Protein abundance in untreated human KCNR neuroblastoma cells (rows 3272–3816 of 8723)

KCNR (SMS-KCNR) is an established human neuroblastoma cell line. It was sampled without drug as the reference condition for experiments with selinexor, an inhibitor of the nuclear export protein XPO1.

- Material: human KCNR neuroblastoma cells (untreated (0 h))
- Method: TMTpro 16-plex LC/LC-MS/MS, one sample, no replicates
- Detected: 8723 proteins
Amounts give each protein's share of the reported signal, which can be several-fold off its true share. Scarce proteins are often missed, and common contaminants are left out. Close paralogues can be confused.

MPHOSPH8 [Q99549]: 35 ppm; MCM8 [Q9UJA3]: 35 ppm; RHOC [P08134]: 35 ppm; SCFD1 [Q8WVM8]: 35 ppm; NDE1 [Q9NXR1]: 35 ppm; STAT5B [P51692]: 35 ppm; ARMCX3 [Q9UH62]: 35 ppm; NCK2 [O43639]: 35 ppm; DNAJC10 [Q8IXB1]: 35 ppm; RSRC2 [Q7L4I2]: 35 ppm; WFS1 [O76024]: 35 ppm; PDPR [Q8NCN5]: 35 ppm; ATP8A1 [Q9Y2Q0]: 35 ppm; CDCA8 [Q53HL2]: 35 ppm; SAP30 [O75446]: 34 ppm; UNC45A [Q9H3U1]: 34 ppm; GTF3C5 [Q9Y5Q8]: 34 ppm; BICD2 [Q8TD16]: 34 ppm; SERPINH1 [P50454]: 34 ppm.
PPME1 [Q9Y570]: 34 ppm; MFN1 [Q8IWA4]: 34 ppm; NUP37 [Q8NFH4]: 34 ppm; CCDC59 [Q9P031]: 34 ppm; EXOC5 [O00471]: 34 ppm; ATP6 [A0A343H8W6]: 34 ppm; ANKRD17 [O75179]: 34 ppm; SYNJ1 [O43426]: 34 ppm; XRCC4 [Q13426]: 34 ppm; TIMM50 [Q3ZCQ8]: 34 ppm; GRID2 [O43424]: 34 ppm; LEMD2 [Q8NC56]: 34 ppm; PUS3 [Q9BZE2]: 34 ppm; RING-type E3 ubiquitin transferase (Q59EC6): 34 ppm; CIAO2B [Q9Y3D0]: 34 ppm; SCAF8 [Q9UPN6]: 34 ppm; CKAP2 [Q8WWK9]: 34 ppm; MIX23 [Q4VC31]: 34 ppm; TDP2 [O95551]: 34 ppm.
COG4 [A0A024QZ89]: 34 ppm; ELMOD2 [Q8IZ81]: 34 ppm; PAGR1 [Q9BTK6]: 34 ppm; TUT7 [Q5VYS8]: 34 ppm; RNPEP [Q9H4A4]: 34 ppm; HMG20B [Q9P0W2]: 34 ppm; CHMP2A [O43633]: 34 ppm; INTS1 [Q8N201]: 34 ppm; POGLUT1 [Q8NBL1]: 34 ppm; CSNK2B [P67870]: 34 ppm; INTS13 [Q9NVM9]: 34 ppm; LDB1 [Q86U70]: 34 ppm; PPP4R3B [Q5MIZ7]: 34 ppm; GGA3 [Q9NZ52]: 34 ppm; ZNF598 [Q86UK7]: 34 ppm; RER1 [O15258]: 34 ppm; ATP2B2 [Q01814]: 34 ppm; AGL [P35573]: 34 ppm; NDUFS5 [O43920]: 34 ppm.
MRPS7 [Q9Y2R9]: 34 ppm; TACC3 [Q9Y6A5]: 34 ppm; CYFIP2 [Q96F07]: 34 ppm; ATE1 [O95260]: 34 ppm; ZNF830 [Q96NB3]: 34 ppm; CRTC1 [Q6UUV9]: 34 ppm; TXNL1 [O43396]: 34 ppm; PSME3 [P61289]: 34 ppm; LGALS3BP [Q08380]: 34 ppm; CCNT1 [O60563]: 34 ppm; GFOD1 [Q9NXC2]: 34 ppm; CHD2 [O14647]: 34 ppm; ZFP62 [Q8NB50]: 34 ppm; POLD2 [P49005]: 34 ppm; TBL1XR1 [Q9BZK7]: 34 ppm; RABEP1 [Q15276]: 34 ppm; SEC24B [O95487]: 34 ppm; TRAPPC3 [O43617]: 34 ppm; NLE1 [Q9NVX2]: 34 ppm.
TRIM25 [Q14258]: 34 ppm; CHUK [O15111]: 33 ppm; HAGH [Q16775]: 33 ppm; SPTLC2 [O15270]: 33 ppm; UFL1 [O94874]: 33 ppm; ARAF [P10398]: 33 ppm; KIF26B [Q2KJY2]: 33 ppm; MRPS10 [P82664]: 33 ppm; RRP8 [O43159]: 33 ppm; HMBS [P08397]: 33 ppm; UBE4A [Q14139]: 33 ppm; GMDS [O60547]: 33 ppm; SH3BP4 [Q9P0V3]: 33 ppm; ATM [Q13315]: 33 ppm; VTA1 [Q9NP79]: 33 ppm; PSMF1 [Q92530]: 33 ppm; PCF11 [O94913]: 33 ppm; N-MYC (Q9H224): 33 ppm; SSR4 [P51571]: 33 ppm.
VMA21 [Q3ZAQ7]: 33 ppm; SUPT4H1 [P63272]: 33 ppm; TPD52 [P55327]: 33 ppm; FKBP15 [Q5T1M5]: 33 ppm; PRIM2 [P49643]: 33 ppm; SF1 [Q15637]: 33 ppm; DNAAF5 [Q86Y56]: 33 ppm; ANKLE2 [Q86XL3]: 33 ppm; CYB5B [O43169]: 33 ppm; PIMREG [Q9BSJ6]: 33 ppm; PALD1 [Q9ULE6]: 33 ppm; FADS2 [O95864]: 33 ppm; ARL14EP [Q8N8R7]: 33 ppm; MIER1 [Q8N108]: 33 ppm; BROX [Q5VW32]: 33 ppm; TMX4 [Q9H1E5]: 33 ppm; PSME2 [Q9UL46]: 33 ppm; MRPL17 [Q9NRX2]: 33 ppm; POLN [Q7Z5Q5]: 33 ppm.
C1orf198 [Q9H425]: 33 ppm; GNE [Q9Y223]: 33 ppm; FLII [Q13045]: 33 ppm; USP47 [Q96K76]: 33 ppm; HACD2 [Q6Y1H2]: 33 ppm; MECP2 [P51608]: 33 ppm; DAB2IP [Q5VWQ8]: 33 ppm; ANO6 [Q4KMQ2]: 33 ppm; DMXL1 [Q9Y485]: 33 ppm; NOP10 [Q9NPE3]: 33 ppm; VPS13C [Q709C8]: 33 ppm; UBR7 [Q8N806]: 33 ppm; MGMT [P16455]: 33 ppm; DHX37 [Q8IY37]: 33 ppm; EXOC6B [Q9Y2D4]: 33 ppm; CCNK [O75909]: 33 ppm; USP8 [P40818]: 33 ppm; UQCRQ [O14949]: 33 ppm; POU2F2 [P09086]: 33 ppm.
Non-specific serine/threonine protein kinase (Q59FZ4): 32 ppm; PLXNB2 [O15031]: 32 ppm; MPP2 [Q14168]: 32 ppm; EPHB3 [P54753]: 32 ppm; PDIA5 [Q14554]: 32 ppm; ANTXR2 [P58335]: 32 ppm; RABEPK [Q7Z6M1]: 32 ppm; PLXNA1 [Q9UIW2]: 32 ppm; LAS1L [Q9Y4W2]: 32 ppm; SMAD4 [Q13485]: 32 ppm; RALGAPB [Q86X10]: 32 ppm; IMP4 [Q96G21]: 32 ppm; SMN1 [Q16637]: 32 ppm; KSR1 [Q8IVT5]: 32 ppm; OGFR [Q9NZT2]: 32 ppm; PPP3CC [P48454]: 32 ppm; ARHGAP26 [Q9UNA1]: 32 ppm; CLIP1 [P30622]: 32 ppm; ATP2C1 [P98194]: 32 ppm.
ZNF714 [A0A087WU35]: 32 ppm; TLE5 [Q08117]: 32 ppm; RNF20 [Q5VTR2]: 32 ppm; AP1S2 [P56377]: 32 ppm; THUMPD1 [Q9NXG2]: 32 ppm; THOC6 [Q86W42]: 32 ppm; VAC14 [Q08AM6]: 32 ppm; STRN4 [Q9NRL3]: 32 ppm; CYB5R4 [Q7L1T6]: 32 ppm; SUZ12 [Q15022]: 32 ppm; XPOT [O43592]: 32 ppm; KPNA1 [P52294]: 32 ppm; DMAP1 [Q9NPF5]: 32 ppm; ERBIN [Q96RT1]: 32 ppm; TNRC6C [A0A1B0GU24]: 32 ppm; MBNL1 [Q9NR56]: 32 ppm; MRPL23 [Q16540]: 32 ppm; CHORDC1 [Q9UHD1]: 32 ppm; MTMR1 [Q13613]: 32 ppm.
HDAC7 [Q8WUI4]: 32 ppm; PAPSS1 [O43252]: 32 ppm; ALG11 [Q2TAA5]: 32 ppm; TRMT112 [Q9UI30]: 32 ppm; FBXO22 [Q8NEZ5]: 32 ppm; HINT2 [Q9BX68]: 32 ppm; COPS7A [Q9UBW8]: 32 ppm; HOXC6 [P09630]: 32 ppm; EFL1 [Q7Z2Z2]: 32 ppm; KDM3A [Q9Y4C1]: 32 ppm; GOLGA5 [Q8TBA6]: 32 ppm; JMY [Q8N9B5]: 32 ppm; ALS2 [Q96Q42]: 32 ppm; MED10 [Q9BTT4]: 32 ppm; MAK16 [Q9BXY0]: 32 ppm; MVD [P53602]: 32 ppm; AKT3 [Q9Y243]: 32 ppm; NT5C [Q8TCD5]: 32 ppm; STX16 [O14662]: 32 ppm.
AACS [Q86V21]: 32 ppm; MAGI2 [Q86UL8]: 32 ppm; MRPL41 [Q8IXM3]: 32 ppm; RICTOR [Q6R327]: 31 ppm; ANKRD28 [O15084]: 31 ppm; PTDSS1 [P48651]: 31 ppm; RAB34 [Q9BZG1]: 31 ppm; MFF [Q9GZY8]: 31 ppm; NBAS [A2RRP1]: 31 ppm; MTHFD2 [P13995]: 31 ppm; WDR18 [Q9BV38]: 31 ppm; RASA1 [P20936]: 31 ppm; DHX57 [Q6P158]: 31 ppm; ACADSB [P45954]: 31 ppm; KPNA5 [O15131]: 31 ppm; ABLIM1 [O14639]: 31 ppm; BRAP [Q7Z569]: 31 ppm; METTL26 [Q96S19]: 31 ppm; MEX3A [A1L020]: 31 ppm.
VPS33A [Q96AX1]: 31 ppm; ARFGEF2 [Q9Y6D5]: 31 ppm; STRN [O43815]: 31 ppm; ZNF592 [Q92610]: 31 ppm; NELFB [Q8WX92]: 31 ppm; CEND1 [Q8N111]: 31 ppm; OSBPL6 [Q9BZF3]: 31 ppm; RB1 [P06400]: 31 ppm; PFDN6 [O15212]: 31 ppm; INTS4 [Q96HW7]: 31 ppm; SPECC1 [Q5M775]: 31 ppm; PCYT2 [Q99447]: 31 ppm; CAND2 [O75155]: 31 ppm; FYN [P06241]: 31 ppm; EHD4 [Q9H223]: 31 ppm; JRK [O75564]: 31 ppm; MPHOSPH6 [Q99547]: 31 ppm; AGTRAP-BRAF fusion protein (D7RF68): 31 ppm; HDAC5 [Q9UQL6]: 31 ppm.
RAI1 [Q7Z5J4]: 31 ppm; ALKBH2 [Q6NS38]: 31 ppm; MPRIP [A0A494BZV2]: 31 ppm; CTAGE9 [A4FU28]: 31 ppm; QDPR [P09417]: 31 ppm; ZNF622 [Q969S3]: 31 ppm; NR2C2 [P49116]: 31 ppm; NANP [Q8TBE9]: 31 ppm; FLJ00169 [Q8TEM4]: 31 ppm; WDR48 [Q8TAF3]: 31 ppm; HERC2 [O95714]: 31 ppm; RPS6KB1 [P23443]: 31 ppm; PPFIBP2 [Q8ND30]: 31 ppm; MCRIP1 [C9JLW8]: 31 ppm; VAT1L [Q9HCJ6]: 31 ppm; LIAT1 [Q6ZQX7]: 31 ppm; PNPLA8 [Q9NP80]: 31 ppm; NSUN4 [Q96CB9]: 31 ppm; CAAP1 [Q9H8G2]: 31 ppm.
AKR1C3 [P42330]: 31 ppm; HOXD9 [P28356]: 31 ppm; CISD1 [Q9NZ45]: 31 ppm; ABCB10 [Q9NRK6]: 31 ppm; SREK1IP1 [Q8N9Q2]: 31 ppm; ZNF609 [O15014]: 31 ppm; HIKESHI [Q53FT3]: 31 ppm; THSD7A [Q9UPZ6]: 31 ppm; PITPNA [Q6NUL6]: 31 ppm; SYNRG [Q9UMZ2]: 31 ppm; MAPKAPK2 [P49137]: 31 ppm; SEPHS2 [Q99611]: 31 ppm; ACOT13 [Q9NPJ3]: 31 ppm; SNCA [P37840]: 31 ppm; CIZ1 [Q9ULV3]: 30 ppm; CARS2 [Q9HA77]: 30 ppm; SRCIN1 [Q9C0H9]: 30 ppm; RET [P07949]: 30 ppm; LENG1 [Q96BZ8]: 30 ppm.
RAPH1 [C9K0J5]: 30 ppm; ACSF3 [Q4G176]: 30 ppm; TENM4 [Q6N022]: 30 ppm; UNC13B [A0A1B0GUS7]: 30 ppm; WDHD1 [O75717]: 30 ppm; Band 4.1 (Q59F12): 30 ppm; NKAPD1 [Q6ZUT1]: 30 ppm; SNRPB [P14678]: 30 ppm; cDNA FLJ33914 fis, clone CTONG2016575, highly similar to SON PROTEIN (B3KRA1): 30 ppm; CCDC134 [Q9H6E4]: 30 ppm; LYPLA2 [O95372]: 30 ppm; ETV6 [P41212]: 30 ppm; TNRC6A [Q8NDV7]: 30 ppm; RAF1 [P04049]: 30 ppm; RDH14 [Q9HBH5]: 30 ppm; HKDC1 [Q2TB90]: 30 ppm; TACC2 [O95359]: 30 ppm; C15orf24 [A0A024R9K7]: 30 ppm; ANAPC7 [Q9UJX3]: 30 ppm.
INTS8 [Q75QN2]: 30 ppm; UBE2L6 [O14933]: 30 ppm; GPAA1 [O43292]: 30 ppm; BTK [Q06187]: 30 ppm; SNX3 [O60493]: 30 ppm; UCHL3 [P15374]: 30 ppm; CDC42 [P60953]: 30 ppm; RABGGTA [Q92696]: 30 ppm; C1orf21 [Q9H246]: 30 ppm; ANKZF1 [Q9H8Y5]: 30 ppm; CGN [Q9P2M7]: 30 ppm; SH3PXD2A [Q5TCZ1]: 30 ppm; ERLIN1 [O75477]: 30 ppm; SLC25A15 [Q9Y619]: 30 ppm; RALA [P11233]: 30 ppm; MED22 [Q15528]: 30 ppm; CTU1 [Q7Z7A3]: 30 ppm; PMS2 [P54278]: 30 ppm; NSA2 [O95478]: 30 ppm.
COG8 [Q96MW5]: 30 ppm; GSTK1 [Q9Y2Q3]: 30 ppm; HSPA12A [O43301]: 30 ppm; MIS12 [Q9H081]: 30 ppm; GLE1 [Q53GS7]: 30 ppm; SNTB2 [Q13425]: 30 ppm; HDAC4 [P56524]: 30 ppm; CCDC71L [Q8N9Z2]: 30 ppm; INPP5F [Q9Y2H2]: 30 ppm; TRIM46 [Q7Z4K8]: 30 ppm; USP24 [Q9UPU5]: 30 ppm; NDUFA10 [O95299]: 30 ppm; NADK2 [Q4G0N4]: 30 ppm; NPTN [Q9Y639]: 30 ppm; TANC2 [Q9HCD6]: 30 ppm; PTPN9 [P43378]: 30 ppm; PPFIBP1 [Q86W92]: 30 ppm; NDUFAF3 [Q9BU61]: 30 ppm; MICAL3 [Q7RTP6]: 30 ppm.
CBX2 [Q14781]: 30 ppm; FASTKD2 [Q9NYY8]: 30 ppm; MTNAP1 [Q9BSJ5]: 30 ppm; ZYX [Q15942]: 30 ppm; NIBAN2 [Q96TA1]: 30 ppm; QRSL1 [Q9H0R6]: 30 ppm; TEAD3 [Q99594]: 30 ppm; PHF2 [O75151]: 30 ppm; PCID2 [Q5JVF3]: 30 ppm; THTPA [Q9BU02]: 30 ppm; XPC [Q01831]: 30 ppm; EPB41 [P11171]: 30 ppm; ZPR1 [O75312]: 30 ppm; MICU1 [Q9BPX6]: 30 ppm; SPCS2 [Q15005]: 30 ppm; UTP25 [Q68CQ4]: 29 ppm; FAM120A [Q9NZB2]: 29 ppm; TRIP12 [Q14669]: 29 ppm; EED [O75530]: 29 ppm.
PALLD [Q8WX93]: 29 ppm; EMC2 [Q15006]: 29 ppm; PTGES2 [Q9H7Z7]: 29 ppm; CERT1 [Q9Y5P4]: 29 ppm; TOMM7 [Q9P0U1]: 29 ppm; FASTKD5 [Q7L8L6]: 29 ppm; CLCN4 [P51793]: 29 ppm; CWC25 [Q9NXE8]: 29 ppm; GSK3B [P49841]: 29 ppm; UNG [P13051]: 29 ppm; MCCC1 [Q96RQ3]: 29 ppm; TBK1 [Q9UHD2]: 29 ppm; ARMCX1 [Q9P291]: 29 ppm; NUSAP1 [Q9BXS6]: 29 ppm; DNMT3A [Q9Y6K1]: 29 ppm; GHDC [Q8N2G8]: 29 ppm; SORBS1 [Q9BX66]: 29 ppm; CCDC167 [Q9P0B6]: 29 ppm; CCDC22 [O60826]: 29 ppm.
ACP2 [P11117]: 29 ppm; TMEM87A [Q8NBN3]: 29 ppm; ARL6 [Q9H0F7]: 29 ppm; PTBP2 [Q9UKA9]: 29 ppm; WDR47 [O94967]: 29 ppm; PHF20L1 [F8W9L8]: 29 ppm; MGAT2 [Q10469]: 29 ppm; UNK [Q9C0B0]: 29 ppm; TRIR [Q9BQ61]: 29 ppm; PRMT3 [O60678]: 29 ppm; MYO9A [B2RTY4]: 29 ppm; NUCB2 [P80303]: 29 ppm; SHOC2 [Q9UQ13]: 29 ppm; UBE2R2 [Q712K3]: 29 ppm; UBA5 [Q9GZZ9]: 29 ppm; ERI1 [Q8IV48]: 29 ppm; PCYT1A [P49585]: 29 ppm; SHROOM2 [Q13796]: 29 ppm; PPP1R18 [Q6NYC8]: 29 ppm.
IDH3B [O43837]: 29 ppm; MORF4L2 [Q15014]: 29 ppm; FGD4 [Q96M96]: 29 ppm; DR1 [Q01658]: 29 ppm; ALG5 [Q9Y673]: 29 ppm; TIAM1 [Q13009]: 29 ppm; CNNM3 [Q8NE01]: 29 ppm; PGP [A6NDG6]: 29 ppm; MTR [Q99707]: 29 ppm; ABTB3 [A6QL63]: 29 ppm; RSBN1L [Q6PCB5]: 29 ppm; PXDN [Q92626]: 29 ppm; RAB9A [P51151]: 29 ppm; ARL2 [P36404]: 29 ppm; CHTF18 [Q8WVB6]: 29 ppm; DKFZp686H16220 [Q5HYL3]: 29 ppm; GAR1 [Q9NY12]: 29 ppm; SYT5 [O00445]: 29 ppm; GATA2 [P23769]: 29 ppm.
STX1B [P61266]: 29 ppm; NCAM2 [O15394]: 29 ppm; GOLGA6L10 [A0A087X0T7]: 29 ppm; TRAPPC4 [Q9Y296]: 29 ppm; PITPNC1 [Q9UKF7]: 29 ppm; LNPEP [Q9UIQ6]: 29 ppm; KIF15 [Q9NS87]: 29 ppm; CBLN1 [P23435]: 29 ppm; VEZT [Q9HBM0]: 29 ppm; SPC24 [Q8NBT2]: 29 ppm; PRKX [P51817]: 29 ppm; PAM16 [Q9Y3D7]: 29 ppm; CPOX [P36551]: 29 ppm; ZFC3H1 [O60293]: 29 ppm; ERCC2 [P18074]: 28 ppm; SEC63 [Q9UGP8]: 28 ppm; HMBOX1 [Q6NT76]: 28 ppm; PPOX [P50336]: 28 ppm; RPA2 [P15927]: 28 ppm.
SPOUT1 [Q5T280]: 28 ppm; PRKACB [P22694]: 28 ppm; PLS3 [P13797]: 28 ppm; ARHGAP12 [Q8IWW6]: 28 ppm; CCS [O14618]: 28 ppm; RHPN2P1 [A8MT19]: 28 ppm; PGAP4 [Q9BRR3]: 28 ppm; PLOD1 [Q02809]: 28 ppm; SLC27A3 [Q5K4L6]: 28 ppm; LRFN4 [Q6PK41]: 28 ppm; NUDT5 [Q9UKK9]: 28 ppm; OS9 [Q13438]: 28 ppm; TRAPPC13 [A5PLN9]: 28 ppm; TBC1D9B [Q66K14]: 28 ppm; HSF1 [Q00613]: 28 ppm; USP3 [Q9Y6I4]: 28 ppm; VIP [P01282]: 28 ppm; ABCA3 [Q99758]: 28 ppm; PCYOX1L [Q8NBM8]: 28 ppm.
UCKL1 [Q9NWZ5]: 28 ppm; WDR41 [Q9HAD4]: 28 ppm; SRA1 [Q9HD15]: 28 ppm; EVL [Q9UI08]: 28 ppm; RSRC1 [Q96IZ7]: 28 ppm; GIT2 [Q14161]: 28 ppm; POLB [P06746]: 28 ppm; MRPL58 [Q14197]: 28 ppm; CELF4 [Q9BZC1]: 28 ppm; C1orf122_38273505_256aa: 28 ppm; MRPL47 [Q9HD33]: 28 ppm; Protein transport protein SEC23 (B4E0Q9): 28 ppm; ZNF687 [Q8N1G0]: 28 ppm; SCGN [O76038]: 28 ppm; TOMM22 [Q9NS69]: 28 ppm; USP25 [Q9UHP3]: 28 ppm; TOPBP1 [Q92547]: 28 ppm; NFASC [O94856]: 28 ppm; GBF1 [Q92538]: 28 ppm.
PNKP [Q96T60]: 28 ppm; RTN2 [O75298]: 28 ppm; IVNS1ABP [Q9Y6Y0]: 28 ppm; MRPS18B [Q9Y676]: 28 ppm; ATG7 [O95352]: 28 ppm; RAB3C [Q96E17]: 28 ppm; MRTFB [Q9ULH7]: 28 ppm; PTPN13 [Q12923]: 28 ppm; LRP1 [Q07954]: 28 ppm; DVL1P1 [P54792]: 28 ppm; WRNIP1 [Q96S55]: 28 ppm; PROX1 [Q92786]: 28 ppm; PKP2 [Q99959]: 28 ppm; ISCU [Q9H1K1]: 28 ppm; TCF20 [Q9UGU0]: 28 ppm; PPP4R2 [Q9NY27]: 28 ppm; ATG3 [Q9NT62]: 28 ppm; GTF2E1 [P29083]: 28 ppm; PPP1R8 [Q12972]: 28 ppm.
MAP3K20 [Q9NYL2]: 28 ppm; BRWD3 [Q6RI45]: 28 ppm; MMS19 [Q96T76]: 28 ppm; WDR7 [Q9Y4E6]: 28 ppm; HOOK3-RET fusion protein (Q2VJ45): 28 ppm; TTI1 [O43156]: 28 ppm; ATR [Q13535]: 28 ppm; ZNF451 [Q9Y4E5]: 28 ppm; GADD45GIP1 [Q8TAE8]: 28 ppm; NCOA6 [Q14686]: 28 ppm; GCFC2 [P16383]: 28 ppm; DYRK1A [Q13627]: 28 ppm; YTHDC2 [Q9H6S0]: 28 ppm; NMT1 [P30419]: 28 ppm; GGA2 [Q9UJY4]: 28 ppm; SLMAP [Q14BN4]: 28 ppm; ANXA2 [P07355]: 28 ppm; NDUFA3 [O95167]: 28 ppm; TOM1L1 [O75674]: 28 ppm.
SNX18 [Q96RF0]: 28 ppm; CDKAL1 [Q5VV42]: 28 ppm; TRMT6 [Q9UJA5]: 28 ppm; GPX7 [Q96SL4]: 28 ppm; BECN1 [Q14457]: 28 ppm; MIPEP [Q99797]: 27 ppm; TMEM245 [Q9H330]: 27 ppm; HS6ST2 [Q96MM7]: 27 ppm; SAPCD2 [Q86UD0]: 27 ppm; PPP1R21 [Q6ZMI0]: 27 ppm; TBL1Y [Q9BQ87]: 27 ppm; NFU1 [Q9UMS0]: 27 ppm; LZIC [Q8WZA0]: 27 ppm; NCALD [P61601]: 27 ppm; PPIL4 [Q8WUA2]: 27 ppm; DGLUCY [Q7Z3D6]: 27 ppm; PSMG1 [O95456]: 27 ppm; GOLGA3 [Q08378]: 27 ppm; TBL1X [O60907]: 27 ppm.
ATP2B4 [P23634]: 27 ppm; BAG3 [O95817]: 27 ppm; MARS2 [Q96GW9]: 27 ppm; FAM162A [Q96A26]: 27 ppm; KHK [P50053]: 27 ppm; LIN7C [Q9NUP9]: 27 ppm; Uncharacterized protein (E9PMD0): 27 ppm; SHANK2 [Q9UPX8]: 27 ppm; DOP1B [Q9Y3R5]: 27 ppm; GAK [O14976]: 27 ppm; ERCC3 [P19447]: 27 ppm; RNF213 [Q63HN8]: 27 ppm; RFX5 [P48382]: 27 ppm; GMPR [P36959]: 27 ppm; CYTH1 [Q15438]: 27 ppm; MFAP1 [P55081]: 27 ppm; METTL16 [Q86W50]: 27 ppm; KDM5B [Q9UGL1]: 27 ppm; DPM1 [O60762]: 27 ppm.
EXOSC2 [Q13868]: 27 ppm; LSM12 [Q3MHD2]: 27 ppm; KLC3 [Q6P597]: 27 ppm; CAMK2B [Q13554]: 27 ppm; SNRPF [P62306]: 27 ppm; SERPINB6 [P35237]: 27 ppm; ZNF132 [P52740]: 27 ppm; BLOC1S5 [Q8TDH9]: 27 ppm; SHD [Q96IW2]: 27 ppm; PPP4C [P60510]: 27 ppm; UNC119B [A6NIH7]: 27 ppm; COG2 [Q14746]: 27 ppm; STX18 [Q9P2W9]: 27 ppm.